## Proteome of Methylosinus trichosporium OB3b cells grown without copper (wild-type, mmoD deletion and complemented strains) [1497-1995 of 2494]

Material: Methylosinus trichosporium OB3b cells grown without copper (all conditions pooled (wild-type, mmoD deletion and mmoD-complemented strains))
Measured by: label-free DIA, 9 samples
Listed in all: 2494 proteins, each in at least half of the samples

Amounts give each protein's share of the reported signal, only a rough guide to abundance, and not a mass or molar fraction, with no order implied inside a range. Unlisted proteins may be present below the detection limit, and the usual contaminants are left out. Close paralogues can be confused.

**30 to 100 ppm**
bioA, Adenosylmethionine-8-amino-7-oxononanoate aminotransferase
cas3u, Type I-U CRISPR-associated helicase/endonuclease Cas3
ccmC, Heme exporter protein C
coaD, Phosphopantetheine adenylyltransferase
cobQ, Cobyric acid synthase
CQW49_00190, Amino acid ABC transporter substrate-bindnig protein
CQW49_00360, Beta/gamma crystallin 'Greek key' domain-containing protein
CQW49_00565, Cyclase
CQW49_00735, YkgJ family cysteine cluster protein
CQW49_00825, Sugar transporter
CQW49_00850, ABC transporter ATP-binding protein
CQW49_01015, Chromosome condensation regulator RCC1
CQW49_01345, Uncharacterized protein
CQW49_01605, MBL fold metallo-hydrolase
CQW49_01615, Nucleoside triphosphate pyrophosphohydrolase
CQW49_01700, Uncharacterized protein
CQW49_01725, Molecular chaperone DnaJ
CQW49_01730, VWA domain-containing protein
CQW49_02165, DUF3971 domain-containing protein
CQW49_02360, Porin
CQW49_02570, Uncharacterized protein
CQW49_02860, AI-2E family transporter
CQW49_03150, Symporter-like protein
CQW49_03200, Uncharacterized protein
CQW49_03375, Helix-turn-helix transcriptional regulator
CQW49_03880, Porin family protein
CQW49_03960, histidine kinase
CQW49_04380, PleD family two-component system response regulator
CQW49_05160, Integrase
CQW49_05450, Integrase
CQW49_06090, ABC transporter permease
CQW49_06095, Microcin C ABC transporter permease YejB
CQW49_06110, Cysteine desulfuration protein SufE
CQW49_06280, Polymer-forming cytoskeletal protein
CQW49_06780, NUDIX hydrolase
CQW49_07000, Methyltransferase FkbM domain-containing protein
CQW49_07220, GlxA family transcriptional regulator
CQW49_07535, Uncharacterized protein
CQW49_07650, Putative sugar O-methyltransferase
CQW49_07660, ABC transporter ATP-binding protein
CQW49_08680, Iron-sulfur cluster assembly accessory protein
CQW49_08750, Uncharacterized protein
CQW49_09100, Sel1 repeat family protein
CQW49_09470, Blue-light-activated histidine kinase
CQW49_09895, M23 family peptidase
CQW49_10595, Uncharacterized protein
CQW49_10655, Chitooligosaccharide deacetylase
CQW49_11345, DUF4130 domain-containing protein
CQW49_11820, Fatty acid desaturase
CQW49_11830, histidine kinase
CQW49_11865, Abasic site processing protein
CQW49_11895, Cell division protein ZapA
CQW49_12595, Histidine kinase
CQW49_13465, Right handed beta helix domain-containing protein
CQW49_13685, Carrier domain-containing protein
CQW49_13910, WD_REPEATS_REGION domain-containing protein
CQW49_14010, DUF1353 domain-containing protein
CQW49_14355, DGQHR domain-containing protein
CQW49_14390, C-type cytochrome, methanol metabolism-related
CQW49_14405, Quinoprotein dehydrogenase-associated SoxYZ-like carrier
CQW49_16460, ABC transporter ATP-binding protein/permease
CQW49_16470, ABC transporter substrate-binding protein
CQW49_16955, MOSC domain-containing protein
CQW49_17775, Chromosome segregation protein SMC
CQW49_17875, ATP-dependent DNA helicase
CQW49_18995, Peptidoglycan-binding protein LysM
CQW49_19165, Uncharacterized protein
CQW49_19205, LysR family transcriptional regulator
CQW49_19270, ABC transporter ATP-binding protein
CQW49_19475, Aldo/keto reductase
CQW49_19595, DsbE family thiol:disulfide interchange protein
CQW49_19610, Lipoprotein
CQW49_19980, Amine oxidase domain-containing protein
CQW49_20320, Ni/Fe hydrogenase subunit gamma
CQW49_20475, EF-P lysine aminoacylase GenX
CQW49_20730, DUF1190 domain-containing protein
CQW49_20870, CCA tRNA nucleotidyltransferase
CQW49_21420, Carrier domain-containing protein
CQW49_21900, TetR/AcrR family transcriptional regulator
CQW49_22040, Aldehyde dehydrogenase
CQW49_22070, Monooxygenase
CQW49_22180, Dehydrogenase
CQW49_22600, Phosphoadenosine phosphosulfate reductase
CQW49_22750, Lactate dehydrogenase
CQW49_22875, Succinate dehydrogenase iron-sulfur subunit
CQW49_23280, HTH cro/C1-type domain-containing protein
CQW49_23395, Diaminobutyrate--2-oxoglutarate transaminase
CQW49_23790, SRPBCC domain-containing protein
dnaG, DNA primase
ggt, Glutathione hydrolase proenzyme
glmM, Phosphoglucosamine mutase
hisI, Phosphoribosyl-AMP cyclohydrolase
hypB, Hydrogenase accessory protein HypB
kdsA, 2-dehydro-3-deoxyphosphooctonate aldolase
kdsB, 3-deoxy-manno-octulosonate cytidylyltransferase
lpxD, UDP-3-O-acylglucosamine N-acyltransferase
mgtE, Magnesium transporter MgtE
miaB, tRNA-2-methylthio-N(6)-dimethylallyladenosine synthase
mmoD, Soluble methane monooxygenase-binding protein MmoD
moaC, Cyclic pyranopterin monophosphate synthase
otsB, Trehalose 6-phosphate phosphatase
rpmF, 50S ribosomal protein L32
rpoN, RNA polymerase sigma-54 factor
rsmG, Ribosomal RNA small subunit methyltransferase G
thiD, Hydroxymethylpyrimidine/phosphomethylpyrimidine kinase
tmk, Thymidylate kinase
ureE, Urease accessory protein UreE

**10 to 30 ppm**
aat, Leucyl/phenylalanyl-tRNA--protein transferase
acpS, Holo-[acyl-carrier-protein] synthase
addA, DNA helicase
anmK, Anhydro-N-acetylmuramic acid kinase
arsA, Arsenical pump-driving ATPase
arsC, Arsenate reductase
cas9, CRISPR-associated endonuclease Cas9
clpS, ATP-dependent Clp protease adapter protein ClpS
cobB, Hydrogenobyrinate a,c-diamide synthase
cobD, Cobalamin biosynthesis protein CobD
cobM, Precorrin-4 C(11)-methyltransferase
CQW49_00140, NAD-dependent dehydratase
CQW49_00195, RNA methyltransferase
CQW49_00215, Alpha/beta hydrolase
CQW49_00330, DUF2849 domain-containing protein
CQW49_00445, Isoprenyl transferase
CQW49_00480, Acyl-ACP--UDP-N-acetylglucosamine O-acyltransferase
CQW49_00555, H(+)-transporting ATPase
CQW49_00630, Porin family protein
CQW49_00650, Disulfide bond formation protein B
CQW49_00710, Cell envelope biogenesis protein TolA
CQW49_00715, Biopolymer transporter ExbD
CQW49_00740, Nucleotide sugar dehydrogenase
CQW49_00790, DUF3880 domain-containing protein
CQW49_00845, N-acetyltransferase
CQW49_00860, N-acetyltransferase
CQW49_00880, Rubrerythrin
CQW49_01030, Chromosome condensation regulator RCC1
CQW49_01175, DUF5655 domain-containing protein
CQW49_01200, Cytochrome-c peroxidase
CQW49_01325, DNA polymerase III subunit delta
CQW49_01530, ATP-dependent DNA helicase RecG
CQW49_01595, Secreted protein
CQW49_01685, CinA family protein
CQW49_01710, DNA-directed DNA polymerase
CQW49_01720, D-alanyl-D-alanine carboxypeptidase
CQW49_01735, DUF2478 domain-containing protein
CQW49_01750, Heparinase
CQW49_01785, Acriflavine resistance protein B
CQW49_01795, Uncharacterized protein
CQW49_01815, Group of tr
CQW49_01825, DUF1007 domain-containing protein
CQW49_01855, 8-amino-7-oxononanoate synthase
CQW49_02030, Class I SAM-dependent methyltransferase
CQW49_02090, MBL fold metallo-hydrolase
CQW49_02185, Protein-L-isoaspartate O-methyltransferase
CQW49_02555, Uncharacterized protein
CQW49_02885, L,D-transpeptidase
CQW49_03025, Phytoene/squalene synthase family protein
CQW49_03065, Acyl-CoA dehydrogenase
CQW49_03075, DUF1839 domain-containing protein
CQW49_03135, ABC transporter ATP-binding protein
CQW49_03140, ABC transporter permease
CQW49_03185, Thioredoxin domain-containing protein
CQW49_03270, histidine kinase
CQW49_03495, HupU protein
CQW49_03505, Uptake hydrogenase small subunit
CQW49_03535, Hydrogenase accessory protein
CQW49_03625, Polysaccharide chain length determinant N-terminal domain-containing protein
CQW49_03640, Glycoside hydrolase family 5
CQW49_03680, Iron dicitrate transport regulator FecR
CQW49_03810, Ferredoxin
CQW49_03940, PMT_2 domain-containing protein
CQW49_04120, TIGR00282 family metallophosphoesterase
CQW49_04150, Transposase
CQW49_04165, Serine protease
CQW49_04200, Divalent-cation tolerance protein CutA
CQW49_04240, DoxX family protein
CQW49_04345, Uncharacterized protein
CQW49_04355, Glycolate oxidase subunit GlcE
CQW49_04445, AAA family ATPase
CQW49_04505, Pentapeptide repeat-containing protein
CQW49_04690, Undecaprenyl-phosphate glucose phosphotransferase
CQW49_04935, Efflux RND transporter periplasmic adaptor subunit
CQW49_05280, biotin--[biotin carboxyl-carrier protein] ligase
CQW49_05360, Pseudouridine synthase
CQW49_05380, JAB domain-containing protein
CQW49_05475, Uncharacterized protein
CQW49_05590, YncE family protein
CQW49_05610, Iron dicitrate transport regulator FecR
CQW49_05615, TonB-dependent siderophore receptor
CQW49_05665, Metal-dependent phosphohydrolase
CQW49_05755, TonB-dependent siderophore receptor
CQW49_05795, DUF3892 domain-containing protein
CQW49_05890, TonB-dependent siderophore receptor
CQW49_05895, GNAT family N-acetyltransferase
CQW49_05915, CENP-V/GFA domain-containing protein
CQW49_05945, histidine kinase
CQW49_06225, DUF3617 domain-containing protein
CQW49_06275, AMP-dependent synthetase
CQW49_06370, Uncharacterized protein
CQW49_06390, DNA-binding response regulator
CQW49_06415, Urea amidolyase
CQW49_06480, Uncharacterized protein
CQW49_06490, Cohesin domain-containing protein
CQW49_06500, MarR family transcriptional regulator
CQW49_06785, PhzF family phenazine biosynthesis protein
CQW49_06790, Nuclear transport factor 2 family protein
CQW49_06995, Mannosyltransferase
CQW49_07075, DUF465 domain-containing protein
CQW49_07105, ImmA/IrrE family metallo-endopeptidase
CQW49_07130, RNA polymerase sigma factor
CQW49_07225, ABC transporter substrate-binding protein
CQW49_07275, Phage major capsid protein
CQW49_07665, Lipopolysaccharide biosynthesis protein
CQW49_07725, XRE family transcriptional regulator
CQW49_07915, Phage tail protein
CQW49_08085, Novel STAND NTPase 1 domain-containing protein
CQW49_08190, Alpha/beta hydrolase
CQW49_08375, Nodulation protein
CQW49_08385, Group of tr
CQW49_08710, Nitrogenase iron-molybdenum cofactor biosynthesis protein NifN
CQW49_08745, SIR2 family protein
CQW49_08760, DegT/DnrJ/EryC1/StrS family aminotransferase
CQW49_08860, Silver efflux pump
CQW49_09030, BolA family transcriptional regulator
CQW49_09110, Glycosyl transferase family 1
CQW49_09290, DUF952 domain-containing protein
CQW49_09345, PIN domain-containing protein
CQW49_09380, Potassium transporter KefG
CQW49_09385, Potassium transporter
CQW49_09395, GSCFA domain-containing protein
CQW49_09400, Cysteine biosynthesis protein CysZ
CQW49_09410, Peptidase C-terminal archaeal/bacterial domain-containing protein
CQW49_09415, Deoxyguanosinetriphosphate triphosphohydrolase-like protein
CQW49_09420, Iron-sulfur cluster assembly accessory protein
CQW49_09430, Ppx/GppA family phosphatase
CQW49_09540, SGNH_hydro domain-containing protein
CQW49_09565, Carbamoyltransferase
CQW49_09705, Acylneuraminate cytidylyltransferase
CQW49_09770, histidine kinase
CQW49_10010, SURF1-like protein
CQW49_10105, histidine kinase
CQW49_10115, Tetratricopeptide repeat protein
CQW49_10125, histidine kinase
CQW49_10235, NAD regulator
CQW49_10240, Protein tyrosine phosphatase
CQW49_10325, Peptide-binding protein
CQW49_10350, Rrf2 family transcriptional regulator
CQW49_10365, DUF2497 domain-containing protein
CQW49_10545, Cyclic nucleotide-binding protein
CQW49_10645, Glycoside hydrolase family 25
CQW49_10680, Globin family protein
CQW49_10710, Carboxymuconolactone decarboxylase family protein
CQW49_10720, Lipoprotein
CQW49_10730, Thioredoxin peroxidase
CQW49_10735, MBL fold metallo-hydrolase
CQW49_10830, Uncharacterized protein
CQW49_10835, Peptidase
CQW49_10920, Uncharacterized protein
CQW49_10930, Glycerol-3-phosphate dehydrogenase
CQW49_11015, Copper uptake system-associated protein
CQW49_11150, DNA-binding protein
CQW49_11160, Uncharacterized protein
CQW49_11290, C-type cytochrome biogenesis protein CcmF
CQW49_11360, Efflux RND transporter periplasmic adaptor subunit
CQW49_11370, MarR family transcriptional regulator
CQW49_11395, Magnesium transporter CorA
CQW49_11420, Sigma-54-dependent Fis family transcriptional regulator
CQW49_11475, Glyoxalase/bleomycin resistance/dioxygenase family protein
CQW49_11555, FAD-dependent oxidoreductase
CQW49_11655, Peptide synthetase
CQW49_11855, Enoyl-CoA hydratase
CQW49_11905, Uncharacterized protein
CQW49_11925, BolA family transcriptional regulator
CQW49_11935, HARE-HTH domain-containing protein
CQW49_11960, Glutamyl-tRNA amidotransferase
CQW49_11980, Tetratricopeptide repeat protein
CQW49_12015, Phosphoribosyltransferase
CQW49_12020, DNA-binding protein
CQW49_12045, Nicotinamidase
CQW49_12050, DUF3775 domain-containing protein
CQW49_12125, N-acetylmuramoyl-L-alanine amidase
CQW49_12320, Uncharacterized protein
CQW49_12340, histidine kinase
CQW49_12355, HPr family phosphocarrier protein
CQW49_12425, Acetyltransferase
CQW49_12445, TPM_phosphatase domain-containing protein
CQW49_12580, Uncharacterized protein
CQW49_12790, Nucleoside triphosphate pyrophosphatase
CQW49_12865, YXWGXW repeat-containing protein
CQW49_12910, TIGR02301 family protein
CQW49_12975, Glycoside hydrolase family 15 protein
CQW49_13025, Radical SAM protein
CQW49_13065, GcrA cell cycle regulator
CQW49_13125, Cytochrome C
CQW49_13150, Penicillin-insensitive murein endopeptidase
CQW49_13160, PetM family of cytochrome b6f complex subunit 7
CQW49_13175, DUF1905 domain-containing protein
CQW49_13235, Metallophosphoesterase
CQW49_13250, RNA polymerase sigma factor
CQW49_13320, Serine protease
CQW49_13380, ABC transporter ATP-binding protein
CQW49_13470, Histidine biosynthesis protein
CQW49_13490, RimK family alpha-L-glutamate ligase
CQW49_13510, DUF1778 domain-containing protein
CQW49_13535, Uracil-DNA glycosylase
CQW49_13580, Tetracycline resistance MFS efflux pump
CQW49_13665, Iron dicitrate transport regulator FecR
CQW49_13800, ShlB/FhaC/HecB family hemolysin secretion/activation protein
CQW49_13950, Nucleoside phosphorylase domain-containing protein
CQW49_13955, Methyltransferase domain-containing protein
CQW49_14175, DUF4263 domain-containing protein
CQW49_14235, DUF2817 domain-containing protein
CQW49_14245, DUF2059 domain-containing protein
CQW49_14270, FAD-dependent oxidoreductase
CQW49_14305, histidine kinase
CQW49_14375, TetR/AcrR family transcriptional regulator
CQW49_14410, Aminotransferase
CQW49_15120, DNA helicase
CQW49_15465, Lysine 2,3-aminomutase
CQW49_15545, LysR family transcriptional regulator
CQW49_15580, Dihydropteroate synthase
CQW49_15605, SpoVR family protein
CQW49_15620, Ferric uptake regulation protein
CQW49_15630, C4-dicarboxylate ABC transporter substrate-binding protein
CQW49_15655, Porin family protein
CQW49_15725, Iron dicitrate transport regulator FecR
CQW49_15820, ATP-dependent helicase
CQW49_15845, Quinoprotein dehydrogenase-associated putative ABC transporter substrate-binding protein
CQW49_15925, histidine kinase
CQW49_15980, Zn-dependent protease
CQW49_16130, DUF938 domain-containing protein
CQW49_16165, RNA pseudouridine synthase
CQW49_16185, Cytochrome C
CQW49_16195, AMP-dependent synthetase
CQW49_16240, YdcF family protein
CQW49_16245, Alpha/beta hydrolase
CQW49_16290, TIGR00266 family protein
CQW49_16300, Porin
CQW49_16340, SRPBCC domain-containing protein
CQW49_16415, Spermidine synthase
CQW49_16435, GNAT family N-acetyltransferase
CQW49_16455, Cytokinin riboside 5'-monophosphate phosphoribohydrolase
CQW49_16560, Cyclic beta-1,2-glucan ABC transporter
CQW49_16575, Zinc ribbon domain-containing protein
CQW49_16580, ATP-binding protein
CQW49_16610, Lytic murein transglycosylase
CQW49_16655, Dicarboxylate/amino acid:cation symporter
CQW49_16675, Polyhydroxyalkanoate depolymerase
CQW49_16740, Cupin domain-containing protein
CQW49_16845, Anti-sigma factor
CQW49_16850, Acyltransferase
CQW49_16900, Thioesterase
CQW49_16925, ModE family transcriptional regulator
CQW49_17000, DNA helicase
CQW49_17025, histidine kinase
CQW49_17135, DUF29 domain-containing protein
CQW49_17185, TetR/AcrR family transcriptional regulator
CQW49_17370, CpaF family protein
CQW49_17410, Outer membrane beta-barrel protein
CQW49_17420, Transporter
CQW49_17470, MaoC-like domain-containing protein
CQW49_17480, Ceramide glucosyltransferase
CQW49_17505, UPF0301 protein CQW49_17505
CQW49_17570, Ribosomal RNA small subunit methyltransferase E
CQW49_17575, Uncharacterized protein
CQW49_17595, 3'(2'),5'-bisphosphate nucleotidase CysQ
CQW49_17605, 3-deoxy-D-manno-octulosonic acid transferase
CQW49_17650, histidine kinase
CQW49_17665, Non-ribosomal peptide synthetase
CQW49_17725, Heat-shock protein Hsp20
CQW49_17740, histidine kinase
CQW49_17835, ABC transporter ATP-binding protein
CQW49_17880, histidine kinase
CQW49_17905, aldehyde dehydrogenase (NAD(+))
CQW49_17910, DUF1338 domain-containing protein
CQW49_18060, Sulfate adenylyltransferase subunit 2
CQW49_18075, LLM class flavin-dependent oxidoreductase
CQW49_18110, Metallo-mystery pair system four-Cys motif protein
CQW49_18165, RNA polymerase sigma factor
CQW49_18460, Methyl-accepting chemotaxis protein
CQW49_18465, Uncharacterized protein
CQW49_18500, Heavy metal transporter
CQW49_18560, Ferredoxin
CQW49_18650, Flagellar motor protein MotB
CQW49_18840, ATPase
CQW49_19195, histidine kinase
CQW49_19260, LprI domain-containing protein
CQW49_19385, Cold-shock protein
CQW49_19430, histidine kinase
CQW49_19440, Periplasmic serine endoprotease DegP-like
CQW49_19450, Magnesium transporter
CQW49_19490, Phosphodiester glycosidase domain-containing protein
CQW49_19530, peptidoglycan glycosyltransferase
CQW49_19565, Acid phosphatase
CQW49_19615, Uncharacterized protein
CQW49_19675, PilZ domain-containing protein
CQW49_19690, Flagellin
CQW49_19770, Flagellin
CQW49_20005, FAD-binding FR-type domain-containing protein
CQW49_20055, MerR family transcriptional regulator
CQW49_20090, CBS domain-containing protein
CQW49_20095, NTE family protein rssA
CQW49_20205, Copper resistance protein CopC
CQW49_20290, Dihydrofolate reductase
CQW49_20325, Oxidoreductase
CQW49_20335, Hydrogenase maturation protease
CQW49_20365, DUF2063 domain-containing protein
CQW49_20410, histidine kinase
CQW49_20640, DUF1800 domain-containing protein
CQW49_20885, DUF58 domain-containing protein
CQW49_20910, Tad domain-containing protein
CQW49_20995, Bifunctional diguanylate cyclase/phosphodiesterase
CQW49_21120, PMT_2 domain-containing protein
CQW49_21275, Putative toxin-antitoxin system toxin component, PIN family
CQW49_21370, Porin
CQW49_21425, Carrier domain-containing protein
CQW49_21480, Short-chain dehydrogenase
CQW49_21495, 3-hydroxy-3-methylglutaryl-ACP synthase
CQW49_21540, ABC1 atypical kinase-like domain-containing protein
CQW49_21560, Zinc-binding dehydrogenase
CQW49_21810, TonB-dependent siderophore receptor
CQW49_21845, Fe2+-dicitrate sensor protein
CQW49_21895, TetR/AcrR family transcriptional regulator
CQW49_21905, Efflux RND transporter periplasmic adaptor subunit
CQW49_21980, Type 2A encapsulin shell protein SrpI-like domain-containing protein
CQW49_22045, (2Fe-2S)-binding protein
CQW49_22200, Efflux RND transporter periplasmic adaptor subunit
CQW49_22240, TonB-dependent receptor
CQW49_22450, CobQ/CobB/MinD/ParA nucleotide binding domain-containing protein
CQW49_22630, MucR family transcriptional regulator
CQW49_22760, VapC toxin family PIN domain ribonuclease
CQW49_23065, Methyltransferase type 11 domain-containing protein
CQW49_23370, Peptidase S45
CQW49_23405, Cyclic peptide transporter
CQW49_23455, Non-ribosomal peptide synthetase
CQW49_23465, Polyketide synthase
CQW49_23685, AraC family transcriptional regulator
CQW49_23850, RHS repeat protein
CQW49_23920, Group of tr
CQW49_23925, DNA-binding protein
cybH, Ni/Fe-hydrogenase, b-type cytochrome subunit
cysC, Multifunctional fusion protein
dnaA, Chromosomal replication initiator protein DnaA
dnaQ, DNA polymerase III subunit epsilon
engB, Probable GTP-binding protein EngB
fdhD, Sulfur carrier protein FdhD
fdxB, Ferredoxin III
fliI, Flagellum-specific ATP synthase
ftsA, Cell division protein FtsA
gcvH, Glycine cleavage system H protein
glmU, Bifunctional protein GlmU
hcp, Hydroxylamine reductase
hypE, Hydrogenase expression/formation protein HypE
ihfA, Integration host factor subunit alpha
ihfB, Integration host factor subunit beta
lipA, Lipoyl synthase
lptB, LPS export ABC transporter ATP-binding protein
maiA, Maleylacetoacetate isomerase
metW, Methionine biosynthesis protein MetW
mnmA, tRNA-specific 2-thiouridylase MnmA
motA, Flagellar motor stator protein MotA
mtnC, Acireductone synthase
mutS, DNA mismatch repair protein MutS
nadD, Probable nicotinate-nucleotide adenylyltransferase
nrdR, Transcriptional repressor NrdR
nuoH, NADH-quinone oxidoreductase subunit H
nuoN, NADH-quinone oxidoreductase subunit N
obgE, GTPase Obg
pabB, Aminodeoxychorismate synthase, component I
phoB, Phosphate regulon transcriptional regulatory protein PhoB
prfA, Peptide chain release factor 1
pstC, Phosphate transport system permease protein
ptsN, PTS IIA-like nitrogen-regulatory protein PtsN
purE, N5-carboxyaminoimidazole ribonucleotide mutase
purN, Phosphoribosylglycinamide formyltransferase
pxpA, 5-oxoprolinase subunit A
pyrD, Dihydroorotate dehydrogenase (quinone)
queA, S-adenosylmethionine:tRNA ribosyltransferase-isomerase
queE, 7-carboxy-7-deazaguanine synthase
queF, NADPH-dependent 7-cyano-7-deazaguanine reductase
recQ, DNA helicase
recR, Recombination protein RecR
rimM, Ribosome maturation factor RimM
rimO, Ribosomal protein S12 methylthiotransferase RimO
rlmJ, Ribosomal RNA large subunit methyltransferase J
rlmN, Dual-specificity RNA methyltransferase RlmN
rsfS, Ribosomal silencing factor RsfS
rsmH, Ribosomal RNA small subunit methyltransferase H
smpB, SsrA-binding protein
thiE, Thiamine-phosphate synthase
thiL, Thiamine-monophosphate kinase
tilS, tRNA(Ile)-lysidine synthase
truA, tRNA pseudouridine synthase A
ubiA, 4-hydroxybenzoate octaprenyltransferase
ung, Uracil-DNA glycosylase
ureG, Urease accessory protein UreG
uvrB, UvrABC system protein B
uvrC, UvrABC system protein C
vapC, Ribonuclease VapC
ybgC, Tol-pal system-associated acyl-CoA thioesterase